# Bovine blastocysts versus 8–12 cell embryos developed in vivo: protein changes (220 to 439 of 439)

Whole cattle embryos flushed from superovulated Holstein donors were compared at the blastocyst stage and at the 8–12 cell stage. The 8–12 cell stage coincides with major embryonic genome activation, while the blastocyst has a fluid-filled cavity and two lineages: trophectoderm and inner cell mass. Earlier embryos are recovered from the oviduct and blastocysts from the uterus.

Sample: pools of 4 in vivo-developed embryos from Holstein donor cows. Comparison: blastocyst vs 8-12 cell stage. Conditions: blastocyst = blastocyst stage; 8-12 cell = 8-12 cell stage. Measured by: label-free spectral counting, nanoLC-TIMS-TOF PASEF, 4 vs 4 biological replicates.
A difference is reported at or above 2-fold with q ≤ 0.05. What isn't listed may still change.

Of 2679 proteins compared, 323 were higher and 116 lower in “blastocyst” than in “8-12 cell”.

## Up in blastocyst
Gene name,Accession,Description,Fold change,Replicates agreeing,q
EFHD2,A5D7A0,EF-hand domain-containing protein D2,8.6-fold,4/4,0.008
PLS1,A6H742,Plastin-1,8.5-fold,4/4,0.01
TPM3,Q5KR47,Tropomyosin alpha-3 chain,8.3-fold,4/4,0.03
HDLBP,A0A3Q1MUD4,High density lipoprotein binding protein,8.3-fold,4/4,0.0004
PSMD9,Q3SZ19,26S proteasome non-ATPase regulatory subunit 9,8.2-fold,4/4,0.005
DDX39A,Q5E970,RNA helicase,8.1-fold,4/4,0.006
HEXA,Q0V8R6,Beta-hexosaminidase subunit alpha,8.1-fold,4/4,0.007
RANGAP1,F1MFD5,Ran GTPase activating protein 1,8.1-fold,4/4,0.003
ILF2,F2Z4E7,Interleukin enhancer binding factor 2,8.1-fold,4/4,0.004
SMC2,F1MY41,Structural maintenance of chromosomes protein,8.1-fold,4/4,0.01
LUC7L3,Q3SX41,Luc7-like protein 3,8.1-fold,4/4,0.006
DDX17,A7E307,RNA helicase,8.1-fold,4/4,0.0008
RPS17,A0A140T832,40S ribosomal protein S17,8-fold,4/4,0.006
DBNL,A6H7G2,Drebrin-like protein,7.8-fold,4/4,0.008
SAFB,A5PJP2,SAFB protein,7.8-fold,4/4,0.004
STK24,A2VE07,STK24 protein,7.7-fold,4/4,0.01
YARS1,F1MHM5,Tyrosine--tRNA ligase,7.6-fold,4/4,0.008
ATXN2L,A0A3Q1MR95,Ataxin 2 like,7.6-fold,4/4,0.008
HNRPC,Q3SX47,Heterogeneous nuclear ribonucleoprotein C (C1/C2),7.6-fold,4/4,0.01
NHERF1,Q3SZK8,Na(+)/H(+) exchange regulatory cofactor NHE-RF1,7.6-fold,4/4,0.009
HNRNPDL,F1N2T0,Heterogeneous nuclear ribonucleoprotein D like,7.6-fold,4/4,0.008
EIF3M,Q3T148,Eukaryotic translation initiation factor 3 subunit M,7.5-fold,4/4,0.006
PLPBP,Q3T0G5,Pyridoxal phosphate homeostasis protein,7.5-fold,4/4,0.009
CARS1,A4FUC8,Cysteinyl-tRNA synthetase,7.4-fold,4/4,0.03
XPO1,E1BE98,Exportin 1,7.3-fold,4/4,0.03
NAGA,Q58DH9,Alpha-N-acetylgalactosaminidase,7.3-fold,4/4,0.005
GLB1,F1MUF4,Beta-galactosidase,7.1-fold,4/4,0.009
PRPSAP1,Q08DW2,Phosphoribosyl pyrophosphate synthase-associated protein 1,7.1-fold,4/4,0.02
COBLL1,A0A3Q1MCY4,Cobl domain-containing protein,7-fold,4/4,0.01
SNRPA1,A6H788,SNRPA1 protein,6.8-fold,4/4,0.01
SEPTIN9,A0A3Q1MH57,Septin 9,6.8-fold,4/4,0.009
ABCF1,A0A3Q1NB13,ATP binding cassette subfamily F member 1,6.8-fold,4/4,0.007
LETM1,Q0VCA3,Mitochondrial proton/calcium exchanger protein,6.8-fold,4/4,0.002
MARCKSL1,Q0VBZ9,MARCKS-related protein,6.7-fold,4/4,0.009
SNX2,Q2TBW7,Sorting nexin-2,6.7-fold,4/4,0.02
SUSD2,F1MSE7,Sushi domain containing 2,6.7-fold,4/4,0.01
DRG1,Q3MHP5,Developmentally-regulated GTP-binding protein 1,6.7-fold,4/4,0.01
MCM7,Q3ZBH9,DNA replication licensing factor MCM7,6.6-fold,4/4,0.005
EIF3H,Q56JZ5,Eukaryotic translation initiation factor 3 subunit H,6.5-fold,4/4,0.02
SH3BGRL2,A4IFC4,SH3 domain-binding glutamic acid-rich-like protein 2,6.5-fold,4/4,0.01
UMPS,P31754,Uridine 5'-monophosphate synthase,6.5-fold,4/4,0.01
MACF1,F1N6H4,Microtubule actin crosslinking factor 1,6.4-fold,4/4,0.02
QARS1,Q3MHH4,Glutamine--tRNA ligase,6.4-fold,4/4,0.02
CTSL/CTSV,P25975,Procathepsin L,6.4-fold,4/4,0.02
AHSA1,Q3T0G3,"AHA1, activator of heat shock 90kDa protein ATPase homolog 1 (Yeast)",6.4-fold,4/4,0.01
TXNL1,A0A3Q1ME81,Thioredoxin like 1,6.4-fold,4/4,0.02
MCM4,E1BFZ9,DNA helicase,6.4-fold,4/4,0.01
PITPNB,Q9TR36,Phosphatidylinositol transfer protein beta isoform,6.3-fold,4/4,0.01
TFRC,E1BIG6,Transferrin receptor protein 1,6.3-fold,4/4,0.01
EIF3C,Q3SYW6,Eukaryotic translation initiation factor 3 subunit C,6.3-fold,4/4,0.002
PSIP1,Q8MJG1,PC4 and SFRS1-interacting protein,6.2-fold,4/4,0.02
NARS,Q2KJG3,"Asparagine--tRNA ligase, cytoplasmic",6.2-fold,4/4,0.008
ERH,Q3SZC0,Enhancer of rudimentary homolog,6.2-fold,4/4,0.01
IDH2,Q04467,"Isocitrate dehydrogenase [NADP], mitochondrial",6.1-fold,4/4,0.01
SUCLA2,Q148D5,"Succinate--CoA ligase [ADP-forming] subunit beta, mitochondrial",6.1-fold,4/4,0.04
HNRNPL,E1BIB4,Heterogeneous nuclear ribonucleoprotein L,6.1-fold,4/4,0.001
RPS9,A6QLG5,Small ribosomal subunit protein uS4,6.1-fold,4/4,0.02
PRPF19,Q08E38,Pre-mRNA-processing factor 19,6.1-fold,4/4,0.02
RPS24,Q56JU9,Small ribosomal subunit protein eS24,6-fold,4/4,0.01
EIF3B,A7MB16,Eukaryotic translation initiation factor 3 subunit B,5.9-fold,4/4,0.01
RPL17,Q3T025,Large ribosomal subunit protein uL22,5.9-fold,4/4,0.002
EIF3A,E1B7R4,Eukaryotic translation initiation factor 3 subunit A,5.8-fold,4/4,0.004
YBX1,P67808,Y-box-binding protein 1,5.8-fold,4/4,0.002
RPL10A,Q5E9E6,Large ribosomal subunit protein uL1,5.8-fold,4/4,0.003
MCM3,A4FUD9,DNA replication licensing factor MCM3,5.5-fold,4/4,0.03
RPSA,P26452,Small ribosomal subunit protein uS2,5.5-fold,4/4,0.003
PITPNA,Q2HJ54,Phosphatidylinositol transfer protein alpha isoform,5.5-fold,4/4,0.02
MIF,P80177,Macrophage migration inhibitory factor,5.5-fold,4/4,0.04
EIF2S1,P68102,Eukaryotic translation initiation factor 2 subunit 1,5.4-fold,4/4,0.04
NCL,E1B8K6,Nucleolin,5.3-fold,4/4,0.001
TJP1,F1N2D3,Tight junction protein 1,5.3-fold,4/4,0.02
RPL23,Q3T057,Large ribosomal subunit protein uL14,5.2-fold,4/4,0.01
RPS6,Q5E995,Small ribosomal subunit protein eS6,5.2-fold,4/4,0.004
NEU1,A6BMK7,Sialidase-1,5.2-fold,4/4,0.005
HIP1,F1MWF0,Huntingtin interacting protein 1,5-fold,4/4,0.01
RBMX,D3JUI8,"RNA-binding motif protein, X chromosome",5-fold,4/4,0.004
KHSRP,A0A3Q1N6L6,KH-type splicing regulatory protein,5-fold,4/4,0.002
SSRP1,A6QQT5,FACT complex subunit SSRP1,5-fold,4/4,0.02
SMPDL3B,A6QQN6,Acid sphingomyelinase-like phosphodiesterase,5-fold,4/4,0.004
AFDN,A0A3Q1LN46,"Afadin, adherens junction formation factor",5-fold,4/4,0.02
GNAI2,A7MBH9,G protein subunit alpha i2,5-fold,4/4,0.04
RPL26,P61257,Large ribosomal subunit protein uL24,5-fold,4/4,0.008
EIF2S2,Q5E9D0,Eukaryotic translation initiation factor 2 subunit 2,5-fold,4/4,0.007
RPL14,Q3T0U2,Large ribosomal subunit protein eL14,5-fold,4/4,0.02
ACADM,Q3SZB4,"Medium-chain specific acyl-CoA dehydrogenase, mitochondrial",4.8-fold,4/4,0.04
RANBP1,Q3T0M7,Ran-specific GTPase-activating protein,4.8-fold,4/4,0.02
EIF3I,Q5E966,Eukaryotic translation initiation factor 3 subunit I,4.8-fold,4/4,0.02
NACA,Q5E9A1,Nascent polypeptide-associated complex subunit alpha,4.8-fold,4/4,0.002
SFN,Q0VC36,14-3-3 protein sigma,4.8-fold,4/4,0.05
LRPAP1,A0A3Q1MD85,LDL receptor related protein associated protein 1,4.7-fold,4/4,0.004
HPRT1,Q3SZ18,Hypoxanthine-guanine phosphoribosyltransferase,4.7-fold,4/4,0.02
S100A14,Q3MHP3,Protein S100-A14,4.7-fold,4/4,0.03
NPM1,Q3T160,Nucleophosmin,4.7-fold,4/4,0.002
ARG2,Q58DL1,"Arginase-2, mitochondrial",4.7-fold,4/4,0.006
DDX39B,Q3T147,Spliceosome RNA helicase DDX39B,4.7-fold,4/4,0.008
LMNB2,F1MJI7,Lamin B2,4.6-fold,4/4,0.009
SARS2,Q9N0F3,"Serine--tRNA ligase, mitochondrial",4.5-fold,4/4,0.04
HNRNPH1,A0A3Q1MIM4,Heterogeneous nuclear ribonucleoprotein H1,4.5-fold,4/4,0.003
HNRNPU,A2VDN7,Heterogeneous nuclear ribonucleoprotein U,4.5-fold,4/4,0.03
IDUA,A0A3Q1NAQ3,Alpha-L-iduronidase,4.5-fold,4/4,0.02
LRRC47,A0A3S5ZP87,Leucine rich repeat containing 47,4.4-fold,4/4,0.03
STRAP,Q5E959,Serine-threonine kinase receptor-associated protein,4.4-fold,4/4,0.004
SRSF3/SRSF7,Q3SZR8,Serine/arginine-rich splicing factor 3,4.4-fold,4/4,0.03
PICALM,A0A3Q1NKA6,Phosphatidylinositol binding clathrin assembly protein,4.3-fold,4/4,0.04
RPL3,P39872,Large ribosomal subunit protein uL3,4.2-fold,4/4,0.007
BPIFB1,Q8SPF8,BPI fold-containing family B member 1,4.1-fold,4/4,0.03
EIF2S3,Q2KHU8,Eukaryotic translation initiation factor 2 subunit 3,4.1-fold,4/4,0.007
MCM5,Q0V8B7,DNA replication licensing factor MCM5,4-fold,4/4,0.02
HNRNPD,A0A3Q1M8I4,Heterogeneous nuclear ribonucleoprotein D,3.9-fold,4/4,0.007
HNRNPA2B1,Q2HJ60,Heterogeneous nuclear ribonucleoproteins A2/B1,3.9-fold,4/4,0.03
ABCE1,A4IFE6,ABCE1 protein,3.9-fold,4/4,0.03
EEF2,Q3SYU2,Elongation factor 2,3.8-fold,4/4,0.005
RPS28,Q56JX6,Small ribosomal subunit protein eS28,3.8-fold,4/4,0.02
ATP6V1A,P31404,V-type proton ATPase catalytic subunit A,3.6-fold,4/4,0.04
ATP1A1,Q08DA1,Sodium/potassium-transporting ATPase subunit alpha-1,3.6-fold,4/4,0.0003
CLIC1,Q5E9B7,Chloride intracellular channel protein 1,3.4-fold,4/4,0.008
HNRNPK,Q3T0D0,Heterogeneous nuclear ribonucleoprotein K,3.4-fold,4/4,0.001
PSMC3,F1MWE0,"Proteasome 26S subunit, ATPase 3",3.4-fold,4/4,0.05
HTRA1,F1N152,Serine protease HTRA1,3.3-fold,4/4,0.003
CLINT1,A7Z035,Clathrin interactor 1,3.3-fold,4/4,0.03
RPL28,Q3T0L7,Large ribosomal subunit protein eL28,3.2-fold,4/4,0.02
RPL7A,Q2TBQ5,Large ribosomal subunit protein eL8,3.1-fold,4/4,0.03
MAP4,P36225,Microtubule-associated protein 4,3-fold,4/4,0.03
RPL4,Q58DW0,Large ribosomal subunit protein uL4,3-fold,4/4,0.01
B3GNT3,A0A3Q1LX89,Hexosyltransferase,3-fold,4/4,0.04
GLUD1,P00366,"Glutamate dehydrogenase 1, mitochondrial",2.9-fold,4/4,0.005
EIF4G1,F1MX04,Eukaryotic translation initiation factor 4 gamma 1,2.9-fold,4/4,0.02
VCL,F1N789,Metavinculin,2.9-fold,4/4,0.04
RPL6,Q58DQ3,Large ribosomal subunit protein eL6,2.9-fold,4/4,0.02
RPL24,Q862I1,Large ribosomal subunit protein eL24,2.8-fold,4/4,0.03
SLC2A3,P58352,"Solute carrier family 2, facilitated glucose transporter member 3",2.8-fold,4/4,0.01
PARP1,P18493,Poly [ADP-ribose] polymerase 1,2.7-fold,4/4,0.007
ATP6V1B2,P31408,"V-type proton ATPase subunit B, brain isoform",2.7-fold,4/4,0.02
CSTB,P25417,Cystatin-B,2.7-fold,4/4,0.04
EIF5A,Q6EWQ7,Eukaryotic translation initiation factor 5A-1,2.7-fold,4/4,0.03
RPL9,Q3SYR7,Large ribosomal subunit protein uL6,2.6-fold,4/4,0.03
RAN,Q3T054,GTP-binding nuclear protein Ran,2.6-fold,4/4,0.04
ALYREF,Q3T0I4,THO complex subunit 4,2.6-fold,4/4,0.04
RUVBL1,A7MBG8,RuvB-like helicase,2.6-fold,4/4,0.04
GDI2,P50397,Rab GDP dissociation inhibitor beta,2.6-fold,4/4,0.01
PPIA,P62935,Peptidyl-prolyl cis-trans isomerase A,2.6-fold,4/4,0.01
CFL1,Q5E9F7,Cofilin-1,2.5-fold,4/4,0.01
RPS19,Q32PD5,Small ribosomal subunit protein eS19,2.5-fold,4/4,0.05
SHMT2,Q3SZ20,"Serine hydroxymethyltransferase, mitochondrial",2.5-fold,4/4,0.05
MYL6,P60661,Myosin light polypeptide 6,2.5-fold,4/4,0.01
ACTN1,Q3B7N2,Alpha-actinin-1,2.4-fold,4/4,0.04
RPLP0,F1MDN4,60S acidic ribosomal protein P0,2.4-fold,4/4,0.02
PCBP1,Q5E9A3,Poly(rC)-binding protein 1,2.4-fold,4/4,0.02
ANXA6,P79134,Annexin A6,2.4-fold,4/4,0.01
CLIC4,Q9XSA7,Chloride intracellular channel protein 4,2.3-fold,4/4,0.03
DDX3X,G5E631,RNA helicase,2.2-fold,4/4,0.05
TALDO1,Q2TBL6,Transaldolase,2.2-fold,4/4,0.02
EIF4A1,Q3SZ54,Eukaryotic initiation factor 4A-I,2.1-fold,4/4,0.007
RPS3,Q3T169,Small ribosomal subunit protein uS3,2.1-fold,4/4,0.03

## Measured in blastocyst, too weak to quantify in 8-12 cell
Gene name,Protein id,Description,Replicates detected
LOC515333,F1MUC1,ATP binding cassette subfamily C member 4,4/4
RBM4,Q3MHX3,RNA-binding protein 4,4/4
CAPNS1,P13135,Calpain small subunit 1,4/4
EIF3E,Q3T102,Eukaryotic translation initiation factor 3 subunit E,4/4
CBX5,F2Z4J7,Chromobox 5,4/4
MRPS26,Q3SZ86,Small ribosomal subunit protein mS26,4/4
SNRPD2,Q3SZF8,Small nuclear ribonucleoprotein Sm D2,4/4
SORBS1,A0A3Q1MHH3,Sorbin and SH3 domain containing 1,4/4
RPIA,Q3T186,Ribose-5-phosphate isomerase,4/4
ARFGAP3,Q17R07,ADP-ribosylation factor GTPase-activating protein 3,4/4
GK,Q0IID9,Glycerol kinase,4/4
NAA15,F1N4V5,"N-alpha-acetyltransferase 15, NatA auxiliary subunit",4/4
TOP1,F1MN93,DNA topoisomerase I,4/4
MTDH,A0A3Q1MQI0,Metadherin,4/4
MYL9,Q1LZF9,Myosin regulatory light polypeptide 9,4/4
OSTF1,Q8MJ50,Osteoclast-stimulating factor 1,4/4
MARCKS,P12624,Myristoylated alanine-rich C-kinase substrate,4/4
NAALAD2,F1MGS8,N-acetylated alpha-linked acidic dipeptidase 2,4/4
SMC1A,O97593,Structural maintenance of chromosomes protein 1A,4/4
ITFG1,Q2TBX9,Integrin alpha FG-GAP repeat containing 1,4/4
PRPF40A,G3MXT3,Pre-mRNA processing factor 40 homolog A,4/4
RBBP7,Q3SWX8,Histone-binding protein RBBP7,4/4
NONO,Q2KJ42,Non-POU domain containing octamer binding,4/4
NIFK,Q3SZM1,MKI67 FHA domain-interacting nucleolar phosphoprotein,4/4
SF3B2,F1MC31,Splicing factor 3b subunit 2,4/4
RPRD1B,A0A3Q1MWX6,Regulation of nuclear pre-mRNA domain containing 1B,4/4
MRPL12,Q7YR75,Large ribosomal subunit protein bL12m,4/4
SNU13,Q3B8S0,NHP2-like protein 1,4/4
MYOF,F1N3I4,Myoferlin,4/4
ZNF326,F1MJM0,DBIRD complex subunit ZNF326,4/4
PRPF6,Q2KJJ0,Pre-mRNA-processing factor 6,4/4
KIF15,E1BC41,Kinesin family member 15,4/4

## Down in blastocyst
Gene,Accession,Protein name,Fold change,Replicates agreeing,q
PARL,Q2KHV4,"Presenilin-associated rhomboid-like protein, mitochondrial",2.9-fold,4/4,0.04
CARS2,Q2KIF8,"Cysteine--tRNA ligase, mitochondrial",2.8-fold,4/4,0.04
SLC25A15,Q2KHW4,Solute carrier family 25 (Mitochondrial carrier,2.8-fold,4/4,0.009
ENPP1,F1MNS5,Ectonucleotide pyrophosphatase/phosphodiesterase 1,2.8-fold,4/4,0.05
PRKCSH,Q28034,Glucosidase 2 subunit beta,2.8-fold,4/4,0.02
CNP,P06623,"2',3'-cyclic-nucleotide 3'-phosphodiesterase",2.8-fold,4/4,0.04
EPB41L2,A0A3Q1LWK1,Erythrocyte membrane protein band 4.1 like 2,2.7-fold,4/4,0.004
IGF2BP3,F1MPB2,Insulin like growth factor 2 mRNA binding protein 3,2.7-fold,4/4,0.03
CISD1,Q3ZBU2,CDGSH iron-sulfur domain-containing protein 1,2.7-fold,4/4,0.02
SLC25A24,A5PJZ1,Mitochondrial adenyl nucleotide antiporter SLC25A24,2.7-fold,4/4,0.004
ITIH2,A5D7R6,ITIH2 protein,2.6-fold,4/4,0.03
HSPA4L,A0A3Q1M7L5,Heat shock protein family A (Hsp70) member 4 like,2.6-fold,4/4,0.01
RAB7A,Q3T0F5,Ras-related protein Rab-7a,2.5-fold,4/4,0.009
RMDN3,Q1JQC5,Regulator of microtubule dynamics protein 3,2.5-fold,4/4,0.02
RAB1B,Q2HJH2,Ras-related protein Rab-1B,2.5-fold,4/4,0.03
G3N0Q3,G3N0Q3,CULLIN_2 domain-containing protein,2.5-fold,4/4,0.01
MFGE8,Q95114,Lactadherin,2.4-fold,4/4,0.004
ASTL,F1MP41,Metalloendopeptidase,2.4-fold,4/4,0.02
DDX6,E1BDM8,RNA helicase,2.4-fold,4/4,0.03
RARRES1,Q0P5D6,Retinoic acid receptor responder (Tazarotene induced) 1,2.4-fold,4/4,0.009
APOA1,P15497,Apolipoprotein A-I,2.4-fold,4/4,0.01
SLC25A13,A0A3Q1LHX4,Solute carrier family 25 member 13,2.3-fold,4/4,0.02
ALDOC,A0A3S5ZPB0,Fructose-bisphosphate aldolase,2.2-fold,4/4,0.02
VAPB,A2VDZ9,Vesicle-associated membrane protein-associated protein B,2.1-fold,4/4,0.01
PRELP,A6QQQ3,Prolargin,2.1-fold,4/4,0.006
CEMIP,E1BKX1,Hyaluronoglucosaminidase,2.1-fold,4/4,0.04
CD109,A0A3Q1LI93,CD109 molecule,2.1-fold,4/4,0.04
OVGP1,Q28042,Oviduct-specific glycoprotein,2.1-fold,4/4,0.004
OPA1,E1BBC4,"Dynamin-like 120 kDa protein, form S1",2.1-fold,4/4,0.002
HSP90B1,Q95M18,Endoplasmin,2-fold,4/4,0.003
AIFM1,E1BJA2,Apoptosis inducing factor mitochondria associated 1,2-fold,4/4,0.02
CKMT1,Q9TTK8,"Creatine kinase U-type, mitochondrial",2-fold,4/4,0.04
STUB1,E1B7G3,STIP1 homology and U-box containing protein 1,2-fold,4/4,0.04
LIG1,A0A3S5ZPU0,DNA ligase,2-fold,4/4,0.007